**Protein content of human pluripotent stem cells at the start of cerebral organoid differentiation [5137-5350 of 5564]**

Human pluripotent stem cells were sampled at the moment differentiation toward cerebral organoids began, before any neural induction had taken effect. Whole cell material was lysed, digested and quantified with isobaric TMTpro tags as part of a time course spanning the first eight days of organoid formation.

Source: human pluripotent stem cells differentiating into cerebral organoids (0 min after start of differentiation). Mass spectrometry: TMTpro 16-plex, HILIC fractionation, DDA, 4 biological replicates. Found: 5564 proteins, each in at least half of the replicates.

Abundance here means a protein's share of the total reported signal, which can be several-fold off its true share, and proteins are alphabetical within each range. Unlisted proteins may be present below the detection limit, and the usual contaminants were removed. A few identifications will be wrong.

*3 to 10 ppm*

| Symbol | Protein id |
| --- | --- |
| ABAT | P80404 |
| ABCC4 | O15439 |
| ABHD17B | Q5VST6 |
| ACSS2 | Q9NR19 |
| ALG5 | A0A7P0T882 |
| ALG9 | Q9H6U8 |
| ALKBH7 | Q9BT30 |
| ALS2 | Q96Q42 |
| AMBRA1 | Q9C0C7 |
| AP3S2 | P59780 |
| APIP | Q96GX9 |
| ARHGAP10 | A1A4S6 |
| ARLN | Q8WVX3 |
| ATCAY | Q86WG3 |
| B3GLCT | Q6Y288 |
| BCL7C | Q8WUZ0 |
| BCL9 | O00512 |
| BICD2 | Q8TD16 |
| BLOC1S4 | Q9NUP1 |
| BLTP3A | Q6BDS2 |
| BRSK2 | Q8IWQ3 |
| CABIN1 | Q9Y6J0 |
| CADM3 | Q8N126 |
| CADM4 | Q8NFZ8 |
| CAPN7 | Q9Y6W3 |
| CARNMT1 | Q8N4J0 |
| CBLB | Q13191 |
| CBLL1 | Q75N03 |
| CCDC14 | Q49A88 |
| CCDC71L | Q8N9Z2 |
| CCDC85C | A6NKD9 |
| CCDC9 | Q9Y3X0 |
| CDK17 | Q00537 |
| CDK8 | P49336 |
| CENPVL3/CENPVL2/CENPVL1 | A0A0U1RRI6 |
| CEP85L | Q5SZL2 |
| CERS1 | P27544 |
| CERS6 | Q6ZMG9 |
| CHD6 | Q8TD26 |
| CHGA | P10645 |
| CLTCL1 | P53675 |
| COA4 | Q9NYJ1 |
| COG7 | P83436 |
| COL1A1 | P02452 |
| CRAT | P43155 |
| DACH1 | Q9UI36 |
| DCAF6 | Q58WW2 |
| DEPDC1 | Q5TB30 |
| DNAJB12 | Q9NXW2 |
| DPH2 | Q9BQC3 |
| DPY19L1 | A0A1B0GW05 |
| DSN1 | Q9H410 |
| DTWD1 | Q8N5C7 |
| EEF1AKMT2 | Q5JPI9 |
| EIF4EBP1 | Q13541 |
| ELL2 | O00472 |
| EME1 | Q96AY2 |
| EPN2 | O95208 |
| ERC2 | O15083 |
| ERCC5 | P28715 |
| ERF | P50548 |
| FAM124A | Q86V42 |
| FAM210B | Q96KR6 |
| FAM91A1 | Q658Y4 |
| FAN1 | Q9Y2M0 |
| FAS | P25445 |
| FBXO3 | Q9UK99 |
| FGF13 | Q92913 |
| FLYWCH2 | Q96CP2 |
| FNDC3A | Q9Y2H6 |
| FOXP4 | Q8IVH2 |
| FREM2 | Q5SZK8 |
| GALC | P54803 |
| GAMT | Q14353 |
| GARNL3 | Q5VVW2 |
| GATC | O43716 |
| GFER | P55789 |
| GLI3 | P10071 |
| GNA11 | P29992 |
| GNG2 | P59768 |
| GPN3 | Q9UHW5 |
| GTSE1 | Q9NYZ3 |
| HABP4 | Q5JVS0 |
| HAUS5 | O94927 |
| HMGA1 | P17096 |
| IGF1R | P08069 |
| IP6K1 | Q92551 |
| IQCB1 | Q15051 |
| IQSEC1 | Q6DN90 |
| ITGA5 | P08648 |
| ITSN2 | Q9NZM3 |
| JADE1 | Q6IE81 |
| JMY | Q8N9B5 |
| JUND | P17535 |
| KANSL3 | Q9P2N6 |
| KDM6A | A0A6Q8PGN0 |
| KHDRBS2 | Q5VWX1 |
| KIAA2013 | Q8IYS2 |
| KIZ | Q2M2Z5 |
| KNSTRN | Q9Y448 |
| KRAS | P01116 |
| LMOD1 | P29536 |
| MAPK10 | P53779 |
| MAPK8IP1 | Q9UQF2 |
| MBLAC2 | Q68D91 |
| ME1 | P48163 |
| MED22 | Q15528 |
| MEMO1 | Q9Y316 |
| MTCL2 | O94964 |
| MTFR1L | Q9H019 |
| MTHFR | P42898 |
| MYCBP2 | O75592 |
| MYSM1 | Q5VVJ2 |
| NAXD | Q8IW45 |
| NECAP1 | Q8NC96 |
| NFRKB | Q6P4R8 |
| NFYA | P23511 |
| NHEJ1 | Q9H9Q4 |
| NHSL1 | Q5SYE7 |
| NISCH | Q9Y2I1 |
| NR2F6 | P10588 |
| NRM | Q8IXM6 |
| NSD3 | Q9BZ95 |
| NT5C3B | Q969T7 |
| NUMB | P49757 |
| NUMBL | Q9Y6R0 |
| NUP42 | O15504 |
| PALM | O75781 |
| PBX2 | P40425 |
| PCGF6 | Q9BYE7 |
| PCNT | O95613 |
| PDCL | Q13371 |
| PDE7A | Q13946 |
| PDLIM2 | Q96JY6 |
| PEX5 | P50542 |
| PHACTR4 | Q8IZ21 |
| PHF8 | Q9UPP1 |
| PHYHIP | Q92561 |
| PIGU | Q9H490 |
| PIMREG | Q9BSJ6 |
| PLEKHO2 | Q8TD55 |
| PLPP6 | Q8IY26 |
| PLPPR3 | Q6T4P5 |
| PLXDC2 | Q6UX71 |
| PMS2/PMS2CL | P54278 |
| PNMA8A | Q86V59 |
| PPP2R3A | Q06190 |
| PPP4R1 | Q8TF05 |
| PPP6R1 | Q9UPN7 |
| PRKAA2 | P54646 |
| PRKD3 | O94806 |
| PSD | A5PKW4 |
| PTAR1 | Q7Z6K3 |
| RAD54B | Q9Y620 |
| RAD54L2 | Q9Y4B4 |
| RAPGEF6 | Q8TEU7 |
| RBM45 | Q8IUH3 |
| RCN3 | Q96D15 |
| RFX3 | P48380 |
| RFX7 | Q2KHR2 |
| RRAGC | Q9HB90 |
| SARDH | Q9UL12 |
| SCAI | Q8N9R8 |
| SDK2 | Q58EX2 |
| SEC61G | P60059 |
| SIRT2 | Q8IXJ6 |
| SLC19A1 | P41440 |
| SLC25A23/SLC25A25 | Q9BV35 |
| SLC25A46 | Q96AG3 |
| SLC35B2 | Q8TB61 |
| SLC44A1 | Q8WWI5 |
| SLFN5 | Q08AF3 |
| SMAD2 | Q15796 |
| SMG5 | Q9UPR3 |
| SMIM12 | Q96EX1 |
| SNCAIP | Q9Y6H5 |
| SPATS2 | Q86XZ4 |
| STX12 | Q86Y82 |
| SURF4 | O15260 |
| SWT1 | Q5T5J6 |
| SYNGAP1 | Q96PV0 |
| SYNGR1 | O43759 |
| TAB2 | Q9NYJ8 |
| TBC1D22A | Q8WUA7 |
| TBL1X/TBL1Y | O60907 |
| TDG | Q13569 |
| TFDP1 | Q14186 |
| TGFBRAP1 | Q8WUH2 |
| TICRR | Q7Z2Z1 |
| TIMM21 | Q9BVV7 |
| TJAP1 | Q5JTD0 |
| TMEM70 | Q9BUB7 |
| TMLHE | Q9NVH6 |
| TNR | Q92752 |
| TRAF6 | Q9Y4K3 |
| TRPM7 | Q96QT4 |
| TUBGCP4 | Q9UGJ1 |
| UBAP1 | Q9NZ09 |
| UBL7 | Q96S82 |
| ULK1 | O75385 |
| USP36 | Q9P275 |
| VPS72 | Q15906 |
| WASF3 | Q9UPY6 |
| WASH3P/WASH2P/WASHC1 | C4AMC7 |
| WDFY3 | Q8IZQ1 |
| WDR45 | Q9Y484 |
| WDR55 | Q9H6Y2 |
| ZBED5 | Q49AG3 |
| ZC3H8 | Q8N5P1 |
| ZKSCAN1 | P17029 |
| ZNF3 | P17036 |
| ZNF761/ZNF525/ZNF813 | Q86XN6 |
| ZNF875 | P10072 |
| ZSCAN29 | Q8IWY8 |